FCH and mu domain containing endocytic adaptor 1 (Fcho1) in Rattus norvegicus

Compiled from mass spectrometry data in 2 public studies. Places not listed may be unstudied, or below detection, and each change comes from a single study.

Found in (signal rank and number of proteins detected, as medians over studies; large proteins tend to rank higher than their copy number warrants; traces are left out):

* frontal cortex; no. 4700 of 6700 (1 study)
* INS-1E cells; no. 6400 of 10000 (1 study)

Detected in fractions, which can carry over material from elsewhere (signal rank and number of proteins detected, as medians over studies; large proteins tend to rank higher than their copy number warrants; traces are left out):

* INS-1E cells, nucleus; no. 2600 of 9300 (1 study)

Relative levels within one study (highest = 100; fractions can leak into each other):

* fractions of INS-1E cells: nucleus 100, whole 15, membranes 13, cytoplasm 4

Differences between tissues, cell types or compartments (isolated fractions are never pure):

* Rattus norvegicus INS-1E cells; nucleus vs total lysate: 6.5-fold higher (n=3)